## LZTS2 (Leucine zipper putative tumor suppressor 2) in Homo sapiens [Q9BRK4]

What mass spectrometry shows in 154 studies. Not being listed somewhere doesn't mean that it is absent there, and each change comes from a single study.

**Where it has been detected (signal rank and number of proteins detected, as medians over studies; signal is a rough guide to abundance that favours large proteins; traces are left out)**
- urinary bladder [no. 540 of 1600 (1 study)]
- IMR-90 cells [no. 1400 of 8500 (1 study)]
- fibroblasts (Homo sapiens with Murine respirovirus) [no. 2600 of 7300 (1 study)]
- N/TERT-1 keratinocytes [no. 2500 of 6900 (1 study)]
- BT-474 cells [no. 2400 of 6100 (3 studies, 2000 to 5600)]
- WM239A cells [no. 2700 of 7200 (1 study)]
- skeletal muscle fibers [no. 1800 of 3200 (1 study)]
- iPSC-derived dopaminergic neurons [no. 3000 of 8800 (1 study)]
- kidney tubular epithelial cells [no. 3100 of 9200 (1 study)]
- cardiac organoids [no. 2900 of 6600 (1 study)]
- VL-17A cells [no. 2900 of 6100 (1 study)]
- mesenchymal stem cells [no. 3000 of 6800 (1 study)]
- SEM cells [no. 3400 of 8100 (1 study)]
- SH-SY5Y cells [no. 3700 of 9400 (3 studies, 3000 to 4200)]
- MD55A3 cells [no. 3500 of 7700 (1 study)]
- HepG2 cells [no. 3600 of 7700 (4 studies, 2400 to 5500)]
- K029A cells [no. 3400 of 6600 (1 study)]
- fibroblasts [no. 3600 of 7000 (2 studies, 2600 to 4600)]
- D283 Med cells [no. 4300 of 9600 (1 study)]
- iPSC-derived retinal pigment epithelium [no. 3800 of 7600 (1 study)]
- HFFF-TERT fibroblasts (Homo sapiens with Human betaherpesvirus 5) [no. 3900 of 7800 (1 study)]
- TIG-3 cells [no. 3700 of 6700 (1 study)]
- Hs 578T cells [no. 3300 of 5500 (1 study)]
- ARPE-19 cells [no. 4100 of 8300 (1 study)]
- induced pluripotent stem cells [no. 4000 of 7800 (3 studies, 3700 to 4500)]
- HT-29 cells [no. 4100 of 8000 (2 studies, 2900 to 5300)]
- HFFF-TERT fibroblasts (Homo sapiens with human cytomegalovirus) [no. 3500 of 5800 (1 study)]
- HaCaT cells [no. 4200 of 8400 (1 study)]
- colon cancer cells [no. 3600 of 6100 (1 study)]
- iPSC-derived cardiomyocytes [no. 4900 of 11000 (1 study)]
- Huh7 cells (Homo sapiens with Severe acute respiratory syndrome coronavirus 2) [no. 4100 of 7600 (1 study)]
- MDA-MB-231 cells [no. 3800 of 6400 (3 studies, 3800 to 4700)]
- 293T cells [no. 4200 of 7600 (1 study)]
- HEK293 cells [no. 4200 of 7700 (8 studies, middle half 4000 to 4600)]
- 293T cells (Homo sapiens with Severe acute respiratory syndrome coronavirus 2) [no. 4200 of 7600 (1 study)]
- 22Rv1 cells [no. 4100 of 7300 (1 study)]
- renal proximal tubular epithelial cells (Homo sapiens with BK polyomavirus) [no. 3900 of 6400 (1 study)]
- NCI-H2030 cells [no. 4300 of 7900 (1 study)]
- MEL202 R625G-DEG cells [no. 4300 of 7900 (1 study)]
- renal proximal tubular epithelial cells [no. 3900 of 6400 (1 study)]
- valve interstitial cells [no. 4200 of 7600 (1 study)]
- HEK293T cells [no. 4200 of 7300 (5 studies, 3900 to 6500)]
- hTERT RPE-1 cells [no. 4300 of 7800 (2 studies, 3900 to 4800)]
- BT-20 cells [no. 4500 of 8100 (1 study)]
- MCF7 cells [no. 4400 of 7800 (5 studies, 2800 to 5300)]
- SUM159PT cells [no. 3800 of 5600 (1 study)]
- cancer cell lines [no. 4300 of 7300 (1 study)]
- 1BR3-hTERT cells [no. 4400 of 7400 (1 study)]
- A375 cells [no. 4600 of 7900 (2 studies, 4300 to 4900)]
- QBI-293 cells [no. 4300 of 7000 (1 study)]
- embryonic stem cells [no. 4900 of 9000 (3 studies, 4700 to 5600)]
- BT-549 cells [no. 4500 of 7500 (1 study)]
- SK-MEL-2 cells [no. 4700 of 8000 (1 study)]
- U2OS cells [no. 4700 of 8000 (4 studies, 3000 to 7000)]
- Flp-In T-REx 293 cells [no. 4800 of 8300 (1 study)]
- Huh7 cells [no. 5100 of 9200 (2 studies, 4000 to 6100)]
- embryoid bodies [no. 5200 of 9500 (1 study)]
- PC-3 cells [no. 5100 of 9000 (1 study)]
- NB1 cells [no. 4400 of 6700 (1 study)]
- mesangial cells [no. 4500 of 6800 (1 study)]
- fibroblasts (Homo sapiens with Human betaherpesvirus 5) [no. 4600 of 6900 (1 study)]
- A431 cells [no. 4900 of 8000 (2 studies, 4400 to 5400)]
- HCT116 cells [no. 5000 of 8300 (7 studies, 4800 to 5700)]
- MCF7 and T47D cells [no. 4800 of 7400 (1 study)]
- Ramos cells [no. 4600 of 6800 (1 study)]
- SK-MEL-28 cells [no. 5800 of 11000 (1 study)]
- SK-MEL-147 cells [no. 5000 of 8000 (1 study)]
- LM2 cells [no. 4800 of 7100 (1 study)]
- giant cell tumor of bone cells [no. 4800 of 7000 (1 study)]
- osteoblasts [no. 4800 of 7100 (1 study)]
- A-498 cells [no. 4900 of 7400 (1 study)]
- A549 cells [no. 5100 of 7900 (3 studies, 2700 to 5400)]
- foreskin fibroblasts [no. 5500 of 9000 (1 study)]
- DAOY cells [no. 4900 of 7000 (1 study)]
- Flp-In 293 cells [no. 5100 of 7700 (1 study)]
- HEK293 Flp-In cells [no. 5400 of 8400 (1 study)]
- NCI-H1975 cells [no. 5300 of 7900 (1 study)]
- MDA-MB-468 cells [no. 6200 of 11000 (1 study)]
- HAP1 cells [no. 5400 of 8100 (2 studies, 4900 to 5900)]
- A549 cells (Homo sapiens with Influenza A virus) [no. 5600 of 8600 (1 study)]
- NCI-H660 cells [no. 5900 of 9500 (1 study)]
- HT-1080 cells [no. 5700 of 8500 (2 studies, 5700 to 5800)]
- LNCaP cells [no. 6100 of 8800 (1 study)]
- 1321N1 cells [no. 6800 of 11000 (1 study)]
- LS180 cells [no. 7300 of 11000 (1 study)]

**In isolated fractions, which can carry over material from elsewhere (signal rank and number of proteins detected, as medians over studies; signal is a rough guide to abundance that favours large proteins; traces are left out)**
- A549 cells, early endosomes (Homo sapiens with Influenza A virus) [no. 1700 of 7400 (1 study)]

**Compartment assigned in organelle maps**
- nucleosol (UniProt gives cytoplasm and cytoskeleton) [HCC827 cells]
- nucleus (UniProt gives cytoplasm and cytoskeleton) [CFBE41o- cells]

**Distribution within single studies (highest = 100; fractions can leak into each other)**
- biliary tract cancer cell lines 100, endometrium cancer cell lines 91, ovary cancer cell lines 76, central nervous system cancer cell lines 74, down to haematopoietic and lymphoid cancer cell lines 35
- HT-29 cells 100, induced pluripotent stem cells 64, RKO cells 30
- COG-LL-394h cells 100, SUP-B15 cells 94, Kasumi-9 cells 93, REH cells 85, down to MOLT-13 cells 33

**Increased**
- human 1BR3-hTERT immortalized fibroblasts | 6 Gy irradiation (48 h) vs untreated, in PBRM1 knockout cells | 1.4× (n=2)
- human A375 melanoma cells | gemcitabine (20 nM, 24 h) vs untreated | 1.5× (n=3)
- human A375 melanoma cells | vemurafenib (24 h) vs untreated | 1.6× (n=3)
- human HEK293 wild-type cells | hypoxia (1% O2, 1 week) vs normoxia (21% O2) | 1.7× (n=3)
- human HEK293T cells | chronic heat stress 39 °C for 4 days vs 37 °C, wild type | 1.7× (n=3)
- human HFFF-TERT fibroblasts | MG132 (from 2 h after infection) vs no MG132, in vaccinia virus infection at 12 h | 1.6× (n=3)
- human HT-1080 fibrosarcoma cells | RSL3 vs vehicle (DMSO) | 1.4× (n=3)
- H9 human embryonic stem cells differentiating into induced neurons by NGN2 induction | day 2 vs day 0 of neuronal differentiation | 2× (n=2)
- H9 human embryonic stem cells differentiating into induced neurons by NGN2 induction | day 4 vs day 0 of neuronal differentiation | 2× (n=2)
- H9 human embryonic stem cells differentiating into induced neurons by NGN2 induction | day 6 vs day 0 of neuronal differentiation | 1.8× (n=2)
- H9 human embryonic stem cells differentiating into induced neurons by NGN2 induction | day 8 vs day 0 of neuronal differentiation | 1.7× (n=2); this study has 2 more such comparisons
- human induced pluripotent stem cells 201B7 vs human dermal fibroblasts HDF1388 in culture | iPSC 201B7 vs parental dermal fibroblasts | 1.6× (n=3)
- human PANC-1 pancreatic cancer cells | RMC-7977 (24 h) vs DMSO | 1.8× (n=3)
- human PANC-1 pancreatic cancer cells | RMC-7977 (168 h) vs DMSO | 1.6× (n=3)
- human PaTu-8902 pancreatic cancer cells | 5 uM brequinar (24 h) vs DMSO | 1.4× (n=3)
- urothelial bladder cancer tissue from patients | stage T2-T3 grade 3 vs stage Ta grade 1 tumours | 1.9× (n=6)

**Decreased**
- human Calu-3 lung adenocarcinoma cells | alpha variant SARS-CoV-2 (7 days) vs not infected | 1.3× (n=3)
- cultured human cells | covalent PIN1 inhibitor CL41 vs DMSO | 1.3× (n=2)
- cultured human cells (FamB set) | Torin plus CK2 inhibitor vs Torin alone | 1.3× (n=4)
- human gingival fibroblasts cultured in vitro | HSV-1 infection 36 h vs 0 h | 1.6× (n=3)
- human gingival fibroblasts cultured in vitro | HSV-1 infection 72 h vs 0 h | 1.6× (n=3)
- human HCT116 colorectal cancer cells | BRG1 knockout after 8 months vs early time point | 1.3× (n=2)
- human HCT-116 colon cancer cells | CB093 (24 h) vs DMSO | 1.5× (n=4)
- human HCT116 cells with auxin-inducible degron-tagged UPF1 | auxin-induced UPF1 depletion (15 h) vs DMSO | 1.5× (n=5)
- human HCT116 cells with auxin-inducible degron-tagged UPF1 | auxin-induced UPF1 depletion (18 h) vs DMSO | 1.7× (n=5)
- human HCT116 cells with auxin-inducible degron-tagged UPF1 | auxin-induced UPF1 depletion (24 h) vs DMSO | 1.7× (n=4)
- human HEK293T cells | NDUFA8 knockout vs wild type | 4.9× (n=3)
- human HEK293T cells | miR-34a vs negative control siRNA | 1.4× (n=5)
- human HEK293T cells | cysteine-free medium vs complete medium (24 h) | 1.8× (n=4)
- human HEK293T cells | MG132 vs DMSO in cysteine-free medium | 1.5× (n=4)
- human HFFF-TERT fibroblasts | vaccinia virus 12 h vs 18 h mock | 1.3× (n=3)
- human HFFF-TERT fibroblasts | vaccinia virus 18 h vs 18 h mock | 1.6× (n=3)
- human HFFF-TERT telomerase-immortalised foreskin fibroblasts | MVA infection with cytosine arabinoside (18 h) vs mock-infected | 1.7× (n=2)
- human HMC3 microglial cells | narciclasine (24 h) vs DMSO | 2.3× (n=3)
- human HT-1080 cells | NCGC-6782 (1 µM, 24 h) vs DMSO | 3.6× (n=4)
- human hiPSC-derived Ngn2-induced neurons vs human hiPSCs | Ngn2-induced neurons (18 days) vs hiPSCs | 6× (n=2)
- human KOLF2.1J iPSCs differentiated into neurons in culture | day 3 of neuronal differentiation vs undifferentiated iPSCs | 1.9× (n=5)
- human KOLF2.1J iPSCs differentiated into neurons in culture | day 7 of neuronal differentiation vs undifferentiated iPSCs | 1.9× (n=5)
- human KOLF2.1J iPSCs differentiated into neurons in culture | day 10 of neuronal differentiation vs undifferentiated iPSCs | 2.6× (n=5)
- human K029A melanoma cells | chronic BRAF-inhibitor resistant vs parental, both DMSO-treated | 1.8× (n=3)
- human MCF7 breast cancer cells | long-term estrogen-deprived (LTED) cells in their own estrogen-free medium vs parental cells in normal medium | 1.6× (n=3)
- human MCF7 breast cancer cells | long-term estrogen deprivation vs parental regular medium | 1.9× (n=3)
- human PANC-1 pancreatic cancer cells | PRLX-93936 (500 nM, 10 h) vs DMSO | 1.6× (n=3)
- human pancreatic ductal adenocarcinoma cells | sotorasib (5 days) vs DMSO | 2× (n=3)
- human ReNcell neural stem cells differentiated into neurons | day 3 vs day 0 of neuronal induction, 2D culture | 1.6× (n=2)
- human ReNcell neural stem cells differentiated into neurons | day 8 vs day 0 of neuronal induction, 2D culture | 1.7× (n=2)
- human ReNcell neural stem cells differentiated into neurons | day 18 vs day 0 of neuronal induction, 2D culture | 2.2× (n=2)
- human ReNcell neural stem cells differentiated into neurons | day 3 vs day 0 of neuronal induction, 3D culture | 2× (n=2); this study has 2 more such comparisons
- human SK-N-BE2 neuroblastoma cells expressing Cas9 | MPP8 knockout vs non-targeting control | quantified only in NTC control (n=3)
- human SW1222 colorectal cancer cells | hypoxia vs normoxia, both at pH 6.4 | 2.1× (n=3)
- human SW1222 colorectal cancer cells | acidic pH 6.4 vs pH 7.4, both in hypoxia | 1.6× (n=3)
- human naive pluripotent stem cells differentiated in 2D culture toward trophectoderm | 2% DMSO vs N2B27 medium without DMSO | 1.6×
- human U251 glioblastoma cells under continuous temozolomide treatment | temozolomide for 6 days vs untreated | quantified only in Day 0 (n=5)
- human U251 glioblastoma cells under continuous temozolomide treatment | temozolomide for 21 days vs untreated | 1.7× (n=5)
- human VL-17A cells (HepG2 derivative overexpressing alcohol dehydrogenase and CYP2E1) | 100 mM ethanol for 48 h vs untreated | 1.6× (n=5)

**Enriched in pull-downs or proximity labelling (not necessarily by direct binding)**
- anti-HA pull-downs from human cultured cells arrested in mitosis with nocodazole and treated with BI-2536 | PLK1-3HA pull-down vs control pull-down | 6.9× (n=6)
- BioID proximity-labeling pull-downs from human Flp-In T-REx 293 cells | BirA-ADAR1 p150 EAA mutant vs BirA-GFP, both poly(I:C) treated | quantified only in p150 EAA poly(I:C) (n=3)
- streptavidin pull-downs from human Flp-In T-REx HEK293 cells expressing BirA* fusion proteins, treated with tetracycline and biotin | EPHB6-BirA*-FLAG pull-down vs YFP-BirA*-FLAG control | quantified only in EPHB6 bait (n=3)
- streptavidin pull-downs of miniTurbo proximity labelling in human Flp-In T-REx 293 cells | LYN-miniTurbo pull-down vs GFP-miniTurbo, both DMSO | 4× (n=3)
- anti-GFP pull-downs from human HEK293 cells | GFP-NRBP1 pull-down vs wild-type cells (no GFP), untreated | 2× (n=5, technical repeats)
- GFP-Trap pull-downs from human HEK293 cells overexpressing EGFP-tagged constructs | EGFP-MAST1 truncation mast27 pull-down vs EGFP alone | 160× (n=3)
- GFP-Trap pull-downs from human HEK293 cells overexpressing EGFP-tagged constructs | EGFP-MAST1 truncation mast116 pull-down vs EGFP alone | 150× (n=3)
- GFP-Trap pull-downs from human HEK293 cells overexpressing EGFP-tagged constructs | EGFP-MAST1 truncation mast168 pull-down vs EGFP alone | 150× (n=3)
- anti-FLAG pull-downs from human HEK-293 cells | MAGOH-Δ37 pull-down vs anti-FLAG control | 2.3× (n=3)
- NeutrAvidin pull-downs of biotinylated proteins from human HEK293T cells expressing mitochondria-targeted BioID2 fusions | active ARL5A (Q70L) bait vs BioID2 alone | 3.8× (n=3)
- anti-FLAG pull-downs from human HEK293T cells | FLAG-SCRIB pull-down vs control pull-down | quantified only in SCRIB bait (n=9)
- anti-GFP pull-downs from human HEK293T cells transiently expressing GFP-fusion proteins | GFP-TRIB3 pull-down vs GFP alone | 21× (n=3)
- anti-GFP pull-downs from human HEK293T cells transiently expressing GFP-fusion proteins | GFP-TRIB3 N-terminal deletion pull-down vs GFP alone | 17× (n=3)
- anti-GFP pull-downs from human HEK293T cells transiently expressing GFP-fusion proteins | GFP-TRIB3 C-terminal deletion pull-down vs GFP alone | 17× (n=3)
- BioID streptavidin pull-downs from human HEK293T cells | TRMT112-BirA* pull-down vs BirA* alone | quantified only in TRMT112 WT (n=5)
- BioID streptavidin pull-downs from human HEK293T cells | TRMT112-BirA* pull-down vs eGFP-BirA* | quantified only in TRMT112 WT (n=5)
- streptavidin pull-downs of biotinylated proteins from human HEK293 T-REx cells expressing miniTurboID-V5 | PRICKLE3 miniTurboID vs miniTurboID alone | 6× (n=5)
- streptavidin pull-downs from human HLF hepatocellular carcinoma cells expressing doxycycline-induced BirA-tagged proteins | BirA-alpha-catenin pull-down vs BirA empty vector | quantified only in BirA-CTNNA1 (n=3)
- centrosome-bait immunoprecipitates from iPSC-derived human neural stem cells (day 15) | CDK5RAP2 pull-down vs no-antibody control, DMSO-treated | quantified only in CDK5RAP2 DMSO (n=4)
- centrosome-bait immunoprecipitates from iPSC-derived human neural stem cells (day 15) | CDK5RAP2 pull-down vs no-antibody control, both nocodazole-treated | quantified only in CDK5RAP2 nocodazole (n=4)
- streptavidin pull-downs of biotinylated proteins from human MRC-5/hTERT lung fibroblasts expressing TurboID fusions | TYK2-TurboID vs TurboID-GFP-NES, both with IFN-α2 for 20 min | quantified only in TYK2 20 min (n=3)
- human NCI-H69 small cell lung cancer cells | EZH2 ProtA-TurboID vs IgG control, after DMSO | 2.3× (n=3)

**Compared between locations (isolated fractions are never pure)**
- Homo sapiens A549 cells | late vs early endosomes, infected without amphotericin B | 2.4× lower (n=3)
- Homo sapiens | HT-29 cells vs iPSCs | 1.5× higher (n=3)
- human neural stem cells | nucleus vs cytosol | 1.8× higher (n=4)

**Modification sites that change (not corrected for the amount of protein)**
- S102 phosphorylation (Q9BRK4): human HCT116 cells | Salmonella infection (30 min) vs uninfected | 1.7× higher (n=3)
- S102 phosphorylation (Q9BRK4): human OVCAR5 ovarian cancer cells | cisplatin for 24 h vs untreated, V5 control cells | 5.3× higher (n=4)
- S102 phosphorylation (Q9BRK4): human OVCAR5 ovarian cancer cells | cisplatin for 24 h vs untreated, V5-CT45 cells | 9.9× higher (n=4)
- S102 phosphorylation (Q9BRK4): human RPE-1 retinal pigment epithelial cells | kinase-dead DYRK1A(K188R)-SFB vs wild-type DYRK1A-SFB overexpression | 1.8× higher (n=4)
- S102 phosphorylation (Q9BRK4): human U251 glioblastoma cells | 10 µM L41 (72 h) vs untreated | 2.3× higher (n=4)
- S105 phosphorylation (Q9BRK4): human U251 glioblastoma cells | 10 µM L41 (72 h) vs untreated | 2.4× higher (n=4)
- S160 phosphorylation (Q9BRK4): human HaCaT cells | 10% serum (10 min) vs untreated | 36× lower (n=4)
- S175 phosphorylation (Q9BRK4): human cardiac myocytes (HCM) in culture | 10% serum (10 min) vs untreated | 1.7× lower (n=4)
- S175 phosphorylation (Q9BRK4): human NCI-H358 lung cancer cells | MRTX1257 (24 h) vs DMSO | 1.4× higher (n=4)
- S175 phosphorylation (Q9BRK4): human ML-1 cells | 10% serum (10 min) vs untreated | 2.2× lower (n=4)
- S178 phosphorylation (Q9BRK4): human BT-474 cells | 10% serum (10 min) vs untreated | 1.6× lower (n=4)
- S242 phosphorylation (Q9BRK4): human HaCaT cells | 10% serum (10 min) vs untreated | 160× lower (n=4)
- S242 phosphorylation (Q9BRK4): human ML-1 cells | 10% serum (10 min) vs untreated | 35× higher (n=4)
- S301 phosphorylation (Q9BRK4): human RPE1 epithelial cells | DYRK1B-SFB overexpression (doxycycline, 36 h) vs DYRK1B control line | 1.6× lower (n=2)
- S301 phosphorylation (Q9BRK4): human RPE-1 retinal pigment epithelial cells | kinase-dead DYRK1A(K188R)-SFB vs wild-type DYRK1A-SFB overexpression | 3.8× higher (n=4)
- S570 phosphorylation (Q9BRK4): human 5637 bladder cancer cells | hypoxia and glucose deprivation vs normoxia and glucose-replete | 2.3× lower (n=3)
- S570 phosphorylation (Q9BRK4): human D425 medulloblastoma cells | Prostetin (250 nM, 1 h) vs DMSO, both stimulated with bFGF | 1.5× lower (n=3)
- S570 phosphorylation (Q9BRK4): human OVCAR-8 ovarian cancer cells | brigatinib (2.5 µM, 24 h) vs untreated | 1.8× higher (n=3)
- S570 phosphorylation (Q9BRK4): human RPE1 epithelial cells | DYRK1B-SFB overexpression (doxycycline, 36 h) vs DYRK1B control line | 1.3× lower (n=2)
- S570 phosphorylation (Q9BRK4): human RPE-1 retinal pigment epithelial cells | DYRK1A(WT)-SFB overexpression vs parental | 1.5× lower (n=4)
- S570 phosphorylation (Q9BRK4): human pluripotent stem cells differentiating into cerebral organoids | 8 days vs 0 min of differentiation | 1.3× lower (n=4)
- S570 phosphorylation (Q9BRK4): human SW-480 colorectal adenocarcinoma cells | LB-100 (4 µM, 12 h) vs untreated | 1.7× lower (n=4)
- S99 phosphorylation (Q9BRK4): human OVCAR5 ovarian cancer cells | cisplatin for 24 h vs untreated, V5-CT45 cells | 2.6× higher (n=4)
- S99 phosphorylation (Q9BRK4): human RPE-1 retinal pigment epithelial cells | kinase-dead DYRK1A(K188R)-SFB vs wild-type DYRK1A-SFB overexpression | 2.3× higher (n=4)
- T97 phosphorylation (Q9BRK4): human OVCAR5 ovarian cancer cells | cisplatin for 24 h vs untreated, V5-CT45 cells | 2.6× higher (n=4)